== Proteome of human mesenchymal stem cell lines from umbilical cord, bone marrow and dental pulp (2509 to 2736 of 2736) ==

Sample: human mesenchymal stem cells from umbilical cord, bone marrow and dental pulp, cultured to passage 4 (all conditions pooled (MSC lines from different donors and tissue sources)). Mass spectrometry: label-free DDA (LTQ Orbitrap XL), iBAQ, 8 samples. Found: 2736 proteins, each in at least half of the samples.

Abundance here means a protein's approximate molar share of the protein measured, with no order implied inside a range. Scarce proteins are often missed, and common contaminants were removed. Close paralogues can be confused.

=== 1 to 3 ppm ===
ABAT [P80404]; ABCB10 [Q9NRK6]; ABCF3 [Q9NUQ8]; ACACA [Q13085]; ACADS [P16219]; AHNAK2 [Q8IVF2]; ANAPC7 [Q9UJX3]; ANKFY1 [Q9P2R3]; ARAF [P10398]; ARHGEF1 [Q92888]; ATIC [P31939]; ATP6AP2 [O75787]; ATP6V0A2 [Q9Y487]; ATXN2L [Q8WWM7]; BAG5 [Q9UL15]; CD2AP [Q9Y5K6]; CDC23 [Q9UJX2]; CDC73 [Q6P1J9].
CDH11 [P55287]; CEP170 [Q5SW79]; COG3 [Q96JB2]; COG8 [Q96MW5]; CPSF2 [Q9P2I0]; CRNKL1 [Q9BZJ0]; CSE1L [P55060]; DDX24 [Q9GZR7]; DDX51 [Q8N8A6]; DHX29 [Q7Z478]; DIPK1A [Q5T7M9]; DLG1 [A0A590UK81]; DNAJC16 [Q9Y2G8]; DSE [Q9UL01]; DTX3L [Q8TDB6]; ECE1 [P42892]; EFL1 [Q7Z2Z2]; EFR3A [Q14156].
EIF4G3 [O43432]; EIPR1 [Q53HC9]; ENPP1 [P22413]; ERAP2 [Q6P179]; ERBIN [Q96RT1]; FAM114A2 [Q9NRY5]; FMNL2/FMNL3 [Q96PY5]; FRMD6 [Q96NE9]; GART [P22102]; GET4 [Q7L5D6]; GIGYF2 [Q6Y7W6]; GMPS [P49915]; GOLGA4 [Q13439]; GTF2H4 [Q92759]; GUF1 [Q8N442]; HAX1 [O00165]; HECTD1 [Q9ULT8]; HNRNPLL [Q8WVV9].
HPRT1 [P00492]; HSPG2 [P98160]; IPO11 [Q9UI26]; KIF2A [O00139]; KIRREL1 [Q96J84]; LARS2 [Q15031]; LEMD3 [Q9Y2U8]; LUC7L [Q9NQ29]; MIA2 [Q96PC5]; MSH6 [P52701]; MTMR9 [Q96QG7]; MTOR [P42345]; MTSS2 [Q765P7]; MYO18A [Q92614]; MYO5A [Q9Y4I1]; NEMF [O60524]; NLRX1 [Q86UT6]; NOC4L [Q9BVI4].
NOLC1 [Q14978]; NT5DC3 [Q86UY8]; NUP107 [P57740]; NXN [Q6DKJ4]; OXSM [Q9NWU1]; PCCA [P05165]; PDS5B [Q9NTI5]; PGM3 [O95394]; PLA2G4A [P47712]; PLEKHO2 [Q8TD55]; POLR1C [O15160]; PPAN [Q9NQ55]; PPP1R9B [Q96SB3]; PRKCI [P41743]; PRRC2C [Q9Y520]; PTPN12 [Q05209]; PTPN23 [Q9H3S7]; PYGL [P06737].
PYROXD2 [Q8N2H3]; RAB11FIP5 [Q9BXF6]; RABGAP1 [Q9Y3P9]; RANBP2 [P49792]; RAPH1 [Q70E73]; RELCH [Q9P260]; RINT1 [Q6NUQ1]; RPTOR [Q8N122]; SARM1 [Q6SZW1]; SCRIB [Q14160]; SDAD1 [Q9NVU7]; SH3KBP1 [Q96B97]; SH3PXD2B [A1X283]; SLC12A9 [Q9BXP2]; SMARCA1 [P28370]; SMCHD1 [A6NHR9]; SMG9 [Q9H0W8]; SNX5 [Q9Y5X3].
SPART [Q8N0X7]; STK39 [Q9UEW8]; STRIP1 [Q5VSL9]; TBC1D9B [Q66K14]; TET2 [Q6N021]; THOC2 [Q8NI27]; TNPO2 [O14787]; TOM1L2 [Q6ZVM7]; TRAPPC13 [A5PLN9]; TRIM32 [Q13049]; TRIM56 [Q9BRZ2]; TRIO [O75962]; UBE3C [Q15386]; UNC45A [Q9H3U1]; USP10 [Q14694]; USP24 [Q9UPU5]; VLDLR [P98155]; VPS13C [Q709C8].
VPS33B [Q9H267]; WDR43 [Q15061]; ZDHHC17 [Q8IUH5].

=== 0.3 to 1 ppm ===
ABR [Q12979]; ACAD11 [Q709F0]; ARFGEF2 [Q9Y6D5]; ARHGEF10 [O15013]; ASAP1 [Q9ULH1]; BMS1 [Q14692]; CDC42BPA [Q5VT25]; CEBPZ [Q03701]; CLASP1 [Q7Z460]; CLPB [Q9H078]; COG1 [Q8WTW3]; CUL4A [Q13619]; DHX30 [Q7L2E3]; DHX38 [Q92620]; DNAJC2 [Q99543].
DOCK1 [Q14185]; DST [Q03001]; EHBP1 [Q8NDI1]; EPG5 [Q9HCE0]; FLAD1 [Q8NFF5]; GAK [O14976]; GEMIN4 [P57678]; GEMIN5 [Q8TEQ6]; GIT1 [Q9Y2X7]; HEATR5A [Q86XA9]; HIP1 [O00291]; IPO4 [Q8TEX9]; IPO9 [Q96P70]; ITPR2 [Q14571]; ITPRID2 [P28290].
JAK1 [P23458]; JCAD [Q9P266]; LIG3 [P49916]; LTN1 [O94822]; MROH1 [Q8NDA8]; MSH2 [P43246]; MYO9B [Q13459]; NELFB [Q8WX92]; NOTCH2 [Q04721]; NUP188 [Q5SRE5]; NUP214 [P35658]; OGA [O60502]; PANK4 [Q9NVE7]; PDCD11 [Q14690]; PIEZO1 [Q92508].
PIK3C3 [Q8NEB9]; PLXNA4 [Q9HCM2]; POLR2A [P24928]; PPP4R1 [Q8TF05]; PPP6R1 [Q9UPN7]; PPP6R3 [Q5H9R7]; QSOX2 [Q6ZRP7]; RABEP2 [Q9H5N1]; RASA1 [P20936]; RBM12B [Q8IXT5]; RBM15 [Q96T37]; RBM28 [Q9NW13]; RNF213 [Q63HN8]; ROCK1 [Q13464]; RRP1 [P56182].
SBF1 [O95248]; SLC38A10 [Q9HBR0]; SMARCA2 [P51531]; SMURF2 [Q9HAU4]; SPECC1 [Q5M775]; STK11IP [Q8N1F8]; SUPT5H [O00267]; SVIL [O95425]; SWAP70 [Q9UH65]; SYNM [O15061]; TBCD [Q9BTW9]; TCF25 [Q9BQ70]; TLR3 [O15455]; TMF1 [P82094]; TNPO3 [Q9Y5L0].
TRIP11 [Q15643]; TRIP12 [Q14669]; TTN [Q8WZ42]; UAP1 [Q16222]; UBA2 [Q9UBT2]; UGCG [Q16739]; UTP14A [Q9BVJ6]; VIRMA [Q69YN4]; VPS8 [Q8N3P4]; XPO5 [Q9HAV4]; YES1 [P07947]; ZC3HC1 [Q86WB0].

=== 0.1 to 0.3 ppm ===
ARFGEF1 [Q9Y6D6]; DIP2B [Q9P265]; EPPK1 [P58107]; MCM3 [P25205]; NF1 [P21359]; PARP14 [Q460N5]; RNF31 [Q96EP0]; SAMD9L [Q8IVG5]; TSC2 [P49815]; URB1 [O60287]; UTP20 [O75691]; ZNFX1 [Q9P2E3].